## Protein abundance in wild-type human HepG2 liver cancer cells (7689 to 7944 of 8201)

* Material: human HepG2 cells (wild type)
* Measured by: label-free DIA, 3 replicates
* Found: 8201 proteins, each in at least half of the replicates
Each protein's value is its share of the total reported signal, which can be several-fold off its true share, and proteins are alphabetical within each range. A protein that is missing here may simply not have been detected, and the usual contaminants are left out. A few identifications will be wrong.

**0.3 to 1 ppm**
* A0A5F9ZGZ0, Adenine DNA glycosylase
* A1BG, Alpha-1B-glycoprotein [P04217]
* AASDH, Beta-alanine-activating enzyme [Q4L235]
* ABCD4, Lysosomal cobalamin transporter ABCD4 [O14678]
* ABHD15, Protein ABHD15 [Q6UXT9]
* ABTB3, Ankyrin repeat- and BTB/POZ domain-containing protein 3 [A6QL63]
* ADAMTSL4, ADAMTS-like protein 4 [Q6UY14]
* ADGRG3, Adhesion G protein-coupled receptor G3 [Q86Y34]
* ANAPC11, Anaphase-promoting complex subunit 11 [Q9NYG5]
* ANKRD11, Ankyrin repeat domain-containing protein 11 [Q6UB99]
* ANTKMT, Adenine nucleotide translocase lysine N-methyltransferase [Q9BQD7]
* ANTXR1, Anthrax toxin receptor 1 [Q9H6X2]
* APBB2, Amyloid beta precursor protein binding family B member 2 [Q92870]
* APOBEC3F, DNA dC->dU-editing enzyme APOBEC-3F [Q8IUX4]
* ARHGAP19, Rho GTPase-activating protein 19 [Q14CB8]
* ARHGAP32, Rho GTPase-activating protein 32 [A7KAX9]
* ASTE1, Single-strand DNA endonuclease ASTE1 [Q2TB18]
* ASXL1, Polycomb group protein ASXL1 [Q8IXJ9]
* ATXN7, Ataxin-7 [O15265]
* AXIN1, Axin-1 [O15169]
* BBS9, Protein PTHB1 [Q3SYG4]
* BCL3, B-cell lymphoma 3 protein [P20749]
* BFAR, Bifunctional apoptosis regulator [Q9NZS9]
* BMPR1A, Bone morphogenetic protein receptor type-1A [P36894]
* BRMS1, Breast cancer metastasis-suppressor 1 [Q9HCU9]
* BRWD1, Bromodomain and WD repeat-containing protein 1 [Q9NSI6]
* BTBD10, BTB/POZ domain-containing protein 10 [Q9BSF8]
* C11orf52, Uncharacterized protein C11orf52 [Q96A22]
* C17orf100, Uncharacterized protein C17orf100 [A8MU93]
* C7orf25, UPF0415 protein C7orf25 [Q9BPX7]
* CBFA2T2, Protein CBFA2T2 [O43439]
* CCDC71, Coiled-coil domain-containing protein 71 [Q8IV32]
* CCNQ, Cyclin-Q [Q8N1B3]
* CCP110, Centriolar coiled-coil protein of 110 kDa [O43303]
* CD99L2, CD99 antigen-like protein 2 [Q8TCZ2]
* CDC25B, M-phase inducer phosphatase 2 [P30305]
* CDC42BPA, Serine/threonine-protein kinase MRCK alpha [Q5VT25]
* CDC42BPG, Serine/threonine-protein kinase MRCK gamma [Q6DT37]
* CDCA7, Cell division cycle-associated protein 7 [Q9BWT1]
* CDK2AP1, Cyclin-dependent kinase 2-associated protein 1 [O14519]
* CDKN3, Cyclin-dependent kinase inhibitor 3 [Q16667]
* CENPL, Centromere protein L [Q8N0S6]
* CEP104, Centrosomal protein of 104 kDa [O60308]
* CEP290, Centrosomal protein of 290 kDa [O15078]
* CEP97, Centrosomal protein of 97 kDa [Q8IW35]
* CFLAR, CASP8 and FADD-like apoptosis regulator [O15519]
* CGN, Cingulin [Q9P2M7]
* CLK4, Dual specificity protein kinase CLK4 [Q9HAZ1]
* CLSTN1, Calsyntenin-1 [O94985]
* CMTR2, Cap-specific mRNA (nucleoside-2'-O-)-methyltransferase 2 [Q8IYT2]
* COL9A2, Collagen alpha-2(IX) chain [Q14055]
* COP1, E3 ubiquitin-protein ligase COP1 [Q8NHY2]
* CREB3L3, Cyclic AMP-responsive element-binding protein 3-like protein 3 [Q68CJ9]
* CRIM1, Cysteine-rich motor neuron 1 protein [Q9NZV1]
* CRTC3, CREB-regulated transcription coactivator 3 [Q6UUV7]
* CTHRC1, Collagen triple helix repeat-containing protein 1 [Q96CG8]
* CUEDC2, CUE domain-containing protein 2 [Q9H467]
* CUL9, Cullin-9 [Q8IWT3]
* CYB5D2, Neuferricin [Q8WUJ1]
* CYP2U1, Cytochrome P450 2U1 [Q7Z449]
* CYTH2, Cytohesin-2 [Q99418]
* DGAT2, Diacylglycerol O-acyltransferase 2 [Q96PD7]
* DGKQ, Diacylglycerol kinase theta [P52824]
* DMGDH, Dimethylglycine dehydrogenase, mitochondrial [Q9UI17]
* DMWD, Dystrophia myotonica WD repeat-containing protein [Q09019]
* DNAJC12, DnaJ heat shock protein family (Hsp40) member C12 [S4R3E2]
* DTX2, Probable E3 ubiquitin-protein ligase DTX2 [Q86UW9]
* E4F1, Transcription factor E4F1 [Q66K89]
* EIF2AK1, Eukaryotic translation initiation factor 2-alpha kinase 1 [Q9BQI3]
* EPHA1, Ephrin type-A receptor 1 [P21709]
* ERO1B, ERO1-like protein beta [Q86YB8]
* ETV6, Transcription factor ETV6 [P41212]
* EVL, Ena/VASP-like protein [Q9UI08]
* EXT1, Exostosin-1 [Q16394]
* FAAH, Fatty-acid amide hydrolase 1 [O00519]
* FAM200C, Protein FAM200C [Q8IZ13]
* FANCL, E3 ubiquitin-protein ligase FANCL [Q9NW38]
* FBXL19, F-box/LRR-repeat protein 19 [Q6PCT2]
* FBXL4, F-box/LRR-repeat protein 4 [Q9UKA2]
* FBXO6, F-box only protein 6 [Q9NRD1]
* FGFR1OP2, FGFR1 oncogene partner 2 [Q9NVK5]
* FIZ1, Flt3-interacting zinc finger protein 1 [Q96SL8]
* FRMD3, FERM domain-containing protein 3 [A2A2Y4]
* GGACT, Gamma-glutamylaminecyclotransferase [Q9BVM4]
* GLUD2, Glutamate dehydrogenase 2, mitochondrial [P49448]
* GMCL1, Germ cell-less protein-like 1 [Q96IK5]
* GPANK1, G patch domain and ankyrin repeat-containing protein 1 [O95872]
* GPBP1, Vasculin [Q86WP2]
* GRHL1, Grainyhead-like protein 1 homolog [Q9NZI5]
* GRK6, G protein-coupled receptor kinase 6 [P43250]
* HACE1, E3 ubiquitin-protein ligase HACE1 [Q8IYU2]
* HASPIN, Serine/threonine-protein kinase haspin [Q8TF76]
* HDAC5, Histone deacetylase 5 [Q9UQL6]
* HDAC8, Histone deacetylase 8 [E7EVA8]
* HEXD, Hexosaminidase D [Q8WVB3]
* HGSNAT, Heparan-alpha-glucosaminide N-acetyltransferase [Q68CP4]
* HMGXB3, HMG domain-containing protein 3 [Q12766]
* HPS4, BLOC-3 complex member HPS4 [Q9NQG7]
* HROB, Homologous recombination OB-fold protein [Q8N3J3]
* ICE1, Little elongation complex subunit 1 [Q9Y2F5]
* IDNK, Probable gluconokinase [Q5T6J7]
* IFT81, Intraflagellar transport protein 81 homolog [Q8WYA0]
* IFT88, Intraflagellar transport protein 88 homolog [Q13099]
* INHBE, Inhibin beta E chain [P58166]
* ISL2, Insulin gene enhancer protein ISL-2 [Q96A47]
* ITIH5, Inter-alpha-trypsin inhibitor heavy chain H5 [Q86UX2]
* ITPRIPL1, Inositol 1,4,5-trisphosphate receptor-interacting protein-like 1 [Q6GPH6]
* ITPRIPL2, Inositol 1,4,5-trisphosphate receptor-interacting protein-like 2 [Q3MIP1]
* JARID2, Protein Jumonji [Q92833]
* KAZN, Kazrin [Q674X7]
* KCTD2, BTB/POZ domain-containing protein KCTD2 [Q14681]
* KCTD20, BTB/POZ domain-containing protein KCTD20 [Q7Z5Y7]
* KIAA0753, Protein moonraker [Q2KHM9]
* KLHL18, Kelch-like protein 18 [O94889]
* KPTN, KICSTOR complex protein kaptin [Q9Y664]
* LAMTOR4, Ragulator complex protein LAMTOR4 [Q0VGL1]
* LARGE2, Xylosyl- and glucuronyltransferase LARGE2 [Q8N3Y3]
* LCAT, Phosphatidylcholine-sterol acyltransferase [P04180]
* LCORL, Ligand-dependent nuclear receptor corepressor-like protein [Q8N3X6]
* LCP1, Plastin-2 [P13796]
* LENG9, Leukocyte receptor cluster member 9 [Q96B70]
* LGALS7, Galectin-7 [P47929]
* LIAS, Lipoyl synthase, mitochondrial [O43766]
* LIPT1, Lipoyl amidotransferase LIPT1, mitochondrial [Q9Y234]
* LRIG1, Leucine-rich repeats and immunoglobulin-like domains protein 1 [Q96JA1]
* LRP10, Low-density lipoprotein receptor-related protein 10 [Q7Z4F1]
* LSM11, U7 snRNA-associated Sm-like protein LSm11 [P83369]
* MAGI3, Membrane-associated guanylate kinase, WW and PDZ domain-containing protein 3 [Q5TCQ9]
* MAML1, Mastermind-like protein 1 [Q92585]
* MAML2, Mastermind-like protein 2 [Q8IZL2]
* MAP3K11, Mitogen-activated protein kinase kinase kinase 11 [Q16584]
* MAPKAPK5, MAP kinase-activated protein kinase 5 [Q8IW41]
* MARVELD2, MARVEL domain-containing protein 2 [Q8N4S9]
* MEF2D, Myocyte-specific enhancer factor 2D [Q14814]
* MEX3C, RNA-binding E3 ubiquitin-protein ligase MEX3C [Q5U5Q3]
* MIGA1, Mitoguardin 1 [Q8NAN2]
* MPLKIP, M-phase-specific PLK1-interacting protein [Q8TAP9]
* MRAS, Ras-related protein M-Ras [O14807]
* MREG, Melanoregulin [Q8N565]
* MRFAP1L2, MORF4 family associated protein 1 like 2 [B2RBV5]
* MSN, Moesin [P26038]
* MTCL1, Microtubule cross-linking factor 1 [Q9Y4B5]
* MYO7A, Unconventional myosin-VIIa [Q13402]
* N4BP2, NEDD4-binding protein 2 [Q86UW6]
* NAPB, Beta-soluble NSF attachment protein [Q9H115]
* NDFIP2, Nedd4 family interacting protein 2 [B4DGY6]
* NDST1, Bifunctional heparan sulfate N-deacetylase/N-sulfotransferase 1 [P52848]
* NEK1, Serine/threonine-protein kinase Nek1 [Q96PY6]
* NOS3, Nitric oxide synthase 3 [P29474]
* NRP1, Neuropilin-1 [O14786]
* NTN4, Netrin-4 [Q9HB63]
* ODC1, Ornithine decarboxylase [P11926]
* PAK1, Serine/threonine-protein kinase PAK 1 [Q13153]
* PDLIM4, PDZ and LIM domain protein 4 [P50479]
* PEX6, Peroxisomal ATPase PEX6 [Q13608]
* PGAP1, GPI inositol-deacylase [Q75T13]
* PHF12, PHD finger protein 12 [Q96QT6]
* PIGA, Phosphatidylinositol N-acetylglucosaminyltransferase subunit A [P37287]
* PIK3C2B, Phosphatidylinositol 4-phosphate 3-kinase C2 domain-containing subunit beta [O00750]
* PIK3CD, Phosphatidylinositol 4,5-bisphosphate 3-kinase catalytic subunit delta isoform [O00329]
* PITPNM2, Membrane-associated phosphatidylinositol transfer protein 2 [Q9BZ72]
* PLEKHA3, Pleckstrin homology domain-containing family A member 3 [Q9HB20]
* PNMA1, Paraneoplastic antigen Ma1 [Q8ND90]
* PPM1D, Protein phosphatase 1D [O15297]
* PRR12, Proline-rich protein 12 [Q9ULL5]
* PTEN, Phosphatidylinositol 3,4,5-trisphosphate 3-phosphatase and dual-specificity protein phosphatase PTEN [P60484]
* PTPN14, Tyrosine-protein phosphatase non-receptor type 14 [Q15678]
* RAB30, Ras-related protein Rab-30 [Q15771]
* RAB5IF, GEL complex subunit OPTI [Q9BUV8]
* RB1CC1, RB1-inducible coiled-coil protein 1 [Q8TDY2]
* RBP7, Retinoid-binding protein 7 [Q96R05]
* RCHY1, RING finger and CHY zinc finger domain-containing protein 1 [Q96PM5]
* RECQL4, ATP-dependent DNA helicase Q4 [O94761]
* REV1, DNA repair protein REV1 [Q9UBZ9]
* RIPK4, Receptor-interacting serine/threonine-protein kinase 4 [P57078]
* RLF, Zinc finger protein Rlf [Q13129]
* RNF130, E3 ubiquitin-protein ligase RNF130 [Q86XS8]
* RNF168, E3 ubiquitin-protein ligase RNF168 [Q8IYW5]
* RNF19A, E3 ubiquitin-protein ligase RNF19A [Q9NV58]
* RNF26, E3 ubiquitin-protein ligase RNF26 [Q9BY78]
* RWDD2A, RWD domain-containing protein 2A [Q9UIY3]
* SAYSD1, SAYSvFN domain-containing protein 1 [Q9NPB0]
* SERPINA11, Serpin A11 [Q86U17]
* SFR1, Swi5-dependent recombination DNA repair protein 1 homolog [Q86XK3]
* SH3BP5L, SH3 domain-binding protein 5-like [Q7L8J4]
* SIAH1, E3 ubiquitin-protein ligase SIAH1 [Q8IUQ4]
* SLC18B1, MFS-type transporter SLC18B1 [Q6NT16]
* SLC25A28, Mitoferrin-2 [Q96A46]
* SLC25A44, Solute carrier family 25 member 44 [Q96H78]
* SLC26A1, Sulfate anion transporter 1 [Q9H2B4]
* SLC27A3, Long-chain fatty acid transport protein 3 [Q5K4L6]
* SLC2A10, Solute carrier family 2, facilitated glucose transporter member 10 [O95528]
* SLC2A4RG, SLC2A4 regulator [Q9NR83]
* SLC41A3, Solute carrier family 41 member 3 [Q96GZ6]
* SLC4A11, Solute carrier family 4 member 11 [Q8NBS3]
* SLC5A9, Sodium/glucose cotransporter 4 [Q2M3M2]
* SLC67A1, Solute carrier family 67 member A1 [Q96BI1]
* SLCO4A1, Solute carrier organic anion transporter family member 4A1 [Q96BD0]
* SMOX, Spermine oxidase [Q9NWM0]
* SMUG1, Single-strand selective monofunctional uracil DNA glycosylase [Q53HV7]
* SMURF2, E3 ubiquitin-protein ligase SMURF2 [Q9HAU4]
* SNRK, SNF-related serine/threonine-protein kinase [Q9NRH2]
* SNX16, Sorting nexin-16 [P57768]
* SNX29, Sorting nexin-29 [Q8TEQ0]
* SPATA13, Spermatogenesis-associated protein 13 [Q96N96]
* SPHK2, Sphingosine kinase 2 [Q9NRA0]
* SPRED2, Sprouty-related, EVH1 domain-containing protein 2 [Q7Z698]
* SPRYD3, SPRY domain-containing protein 3 [Q8NCJ5]
* STK33, Serine/threonine-protein kinase 33 [Q9BYT3]
* STON2, Stonin-2 [Q8WXE9]
* STRIP2, Striatin-interacting protein 2 [Q9ULQ0]
* STX2, Syntaxin-2 [P32856]
* SURF2, Surfeit locus protein 2 [Q15527]
* SUV39H1, Histone-lysine N-methyltransferase SUV39H1 [O43463]
* TANGO2, Transport and Golgi organization protein 2 homolog [Q6ICL3]
* TATDN2, 3'-5' RNA nuclease TATDN2 [Q93075]
* TBC1D14, TBC1 domain family member 14 [Q9P2M4]
* TBX2, T-box transcription factor TBX2 [Q13207]
* TEPSIN, AP-4 complex accessory subunit Tepsin [A0A1B0GV70]
* TIGD1, Tigger transposable element-derived protein 1 [Q96MW7]
* TMC7, Transmembrane channel-like protein 7 [Q7Z402]
* TMEM164, Transmembrane protein 164 [Q5U3C3]
* TNFRSF10D, Tumor necrosis factor receptor superfamily member 10D [Q9UBN6]
* TNK1, Non-receptor tyrosine-protein kinase TNK1 [Q13470]
* TNRC6C, Trinucleotide repeat-containing gene 6C protein [Q9HCJ0]
* TOX3, TOX high mobility group box family member 3 [O15405]
* TPGS1, Tubulin polyglutamylase complex subunit 1 [Q6ZTW0]
* TRIB3, Tribbles homolog 3 [Q96RU7]
* TRIM38, E3 ubiquitin-protein ligase TRIM38 [O00635]
* TTC8, Tetratricopeptide repeat protein 8 [Q8TAM2]
* TUBE1, Tubulin epsilon chain [Q9UJT0]
* TUFT1, Tuftelin [Q9NNX1]
* TXNDC16, Thioredoxin domain-containing protein 16 [Q9P2K2]
* UBE3D, E3 ubiquitin-protein ligase E3D [Q7Z6J8]
* UBN2, Ubinuclein-2 [Q6ZU65]
* ULK1, Serine/threonine-protein kinase ULK1 [O75385]
* UMAD1, UBAP1-MVB12-associated (UMA)-domain containing protein 1 [C9J7I0]
* USP31, Ubiquitin carboxyl-terminal hydrolase 31 [Q70CQ4]
* VEZF1, Vascular endothelial zinc finger 1 [Q14119]
* VOPP1, WW domain binding protein VOPP1 [Q96AW1]
* VPS26C, Vacuolar protein sorting-associated protein 26C [O14972]
* WDR25, WD repeat-containing protein 25 [Q64LD2]
* ZBED5, Zinc finger BED domain-containing protein 5 [Q49AG3]
* ZFYVE9, Zinc finger FYVE domain-containing protein 9 [O95405]
* ZNF174, Zinc finger protein 174 [Q15697]
* ZNF267, Zinc finger protein 267 [Q14586]
* ZNF552, Zinc finger protein 552 [Q9H707]
* ZNF623, Zinc finger protein 623 [O75123]
* ZNF672, Zinc finger protein 672 [Q499Z4]
* ZNF691, Zinc finger protein 691 [Q5VV52]
* ZNF724, Zinc finger protein 724 [A8MTY0]
* ZNF747, Zinc finger protein 747 [Q9BV97]
* ZNF761, Zinc finger protein 761 [Q86XN6]
* ZNF777, Zinc finger protein 777 [Q9ULD5]
* ZSCAN25, Zinc finger and SCAN domain-containing protein 25 [Q6NSZ9]
* ZSWIM5, Zinc finger SWIM domain-containing protein 5 [Q9P217]